Homo sapiens Very long chain fatty acid elongase 4 (ELOVL4)

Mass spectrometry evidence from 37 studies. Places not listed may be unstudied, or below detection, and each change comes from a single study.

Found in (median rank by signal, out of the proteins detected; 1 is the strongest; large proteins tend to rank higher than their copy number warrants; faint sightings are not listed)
  HEK293 Flp-In cells [no. 2500 of 8400 (1 study)]
  SUP-T1 cells [no. 1700 of 3100 (1 study)]
  KARPAS-45 cells [no. 2300 of 3400 (1 study)]
  iPSC-derived neurons [no. 3400 of 7500 (2 studies, 3300 to 3500)]
  CCRF-CEM cells [no. 2400 of 3600 (1 study)]
  fibroblasts (Homo sapiens with Human betaherpesvirus 5) [no. 3800 of 6900 (1 study)]
  A673 cells [no. 3700 of 6300 (1 study)]
  HEK293 cells [no. 4200 of 7500 (7 studies, 3100 to 5600)]
  iPSC-derived dopaminergic neurons [no. 4600 of 8800 (1 study)]
  NCI-H660 cells [no. 5100 of 9500 (1 study)]
  HEK293T cells [no. 4800 of 8200 (2 studies, 3500 to 6100)]
  iPSC-derived midbrain dopaminergic neurons [no. 4500 of 6800 (2 studies, 4100 to 4900)]
  N/TERT-1 keratinocytes [no. 4700 of 6900 (1 study)]
  SH-SY5Y cells [no. 5500 of 8400 (1 study)]
  Flp-In 293 cells [no. 5300 of 7700 (1 study)]
  PC-3 cells [no. 6100 of 9000 (1 study)]
  prostate cancer cells [no. 6700 of 9600 (1 study)]

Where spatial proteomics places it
  mitochondrion (UniProt gives endoplasmic reticulum) [NCI-H1568 cells]
  endoplasmic reticulum membrane [HEK293 cells]
  endoplasmic reticulum [iNeurons]

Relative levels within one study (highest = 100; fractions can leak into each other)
  HCC1599 cells 100, BT-549 cells 62, HCC2157 cells 61, MDA-MB-468 cells 60, down to MDA-MB-453 cells 42
  COG-LL-317 cells 100, P12-ICHIKAWA cells 64, DND-41 cells 56, HPB-ALL cells 53, down to COG-LL-394h cells 4

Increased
  5 µM FRB56 vs untreated [patient-derived GNS166 glioma stem cells cultured as adherent neural stem cell cultures]: 1.9-fold (n=4)
  Ngn2-induced neurons (18 days) vs hiPSCs [human hiPSC-derived Ngn2-induced neurons vs human hiPSCs]: 15-fold (n=2)
  day 7 of neuronal differentiation vs undifferentiated iPSCs [human KOLF2.1J iPSCs differentiated into neurons in culture]: 2.8-fold (n=5)
  day 10 of neuronal differentiation vs undifferentiated iPSCs [human KOLF2.1J iPSCs differentiated into neurons in culture]: 3.7-fold (n=5)
  day 14 of neuronal differentiation vs undifferentiated iPSCs [human KOLF2.1J iPSCs differentiated into neurons in culture]: 3.6-fold (n=5)
  day 21 of neuronal differentiation vs undifferentiated iPSCs [human KOLF2.1J iPSCs differentiated into neurons in culture]: 4.8-fold (n=5)
  day 28 of neuronal differentiation vs undifferentiated iPSCs [human KOLF2.1J iPSCs differentiated into neurons in culture]: 4.1-fold (n=5)
  day 4 of differentiation vs day 0 iPSCs [human Ff-I01 iPSCs differentiated into hepatocyte-like cells in 2D culture]: 2.3-fold (n=2)
  day 7 of differentiation vs day 0 iPSCs [human Ff-I01 iPSCs differentiated into hepatocyte-like cells in 2D culture]: 3.5-fold (n=3)
  day 9 of differentiation vs day 0 iPSCs [human Ff-I01 iPSCs differentiated into hepatocyte-like cells in 2D culture]: 2.8-fold (n=3)
  day 11 of differentiation vs day 0 iPSCs [human Ff-I01 iPSCs differentiated into hepatocyte-like cells in 2D culture]: 1.5-fold (n=3)
  abrocitinib 4 weeks vs before treatment, lesional skin [skin tape strips from adults with moderate-to-severe atopic dermatitis, abrocitinib arm]: 1.8-fold (n=11)

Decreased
  chronic heat stress 39 °C for 1 day vs 37 °C, Hsp90β knockout [human HEK293T cells]: 1.6-fold (n=3)
  day 21 of differentiation vs day 0 iPSCs [human Ff-I01 iPSCs differentiated into hepatocyte-like cells in 2D culture]: 3-fold (n=3)
  pomalidomide (24 h) vs DMSO [human MM.1S multiple myeloma cells]: 1.5-fold (n=2)

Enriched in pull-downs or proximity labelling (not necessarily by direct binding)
  TurboID-NUDT5 vs TurboID-GFP [streptavidin pull-downs from human HEK293 Flp-In cells expressing doxycycline-induced TurboID-NUDT5, grown with adenosine and biotin vs streptavidin pull-downs from human HEK293 Flp-In cells expressing doxycycline-induced TurboID-GFP, grown with adenosine and biotin]: 2.1-fold (n=3)
  TurboID-TMEM120A vs TurboID-NES [streptavidin pull-downs from ER membrane fractions of human HEK293T cells treated with oleic acid]: 6.2-fold (n=3)

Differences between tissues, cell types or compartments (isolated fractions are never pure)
  density fraction 4 (endo-lysosomal-enriched EVs) vs fraction 1 (plasma membrane-enriched EVs) [extracellular vesicles isolated by density gradient from postmortem brain tissue of individuals with Alzheimer's disease]: 4.4-fold higher (n=8)
  density fraction 7 (mitochondria-enriched EVs) vs fraction 4 (endo-lysosomal-enriched EVs) [extracellular vesicles isolated by density gradient from postmortem brain tissue of individuals with Alzheimer's disease]: 1.7-fold higher (n=8)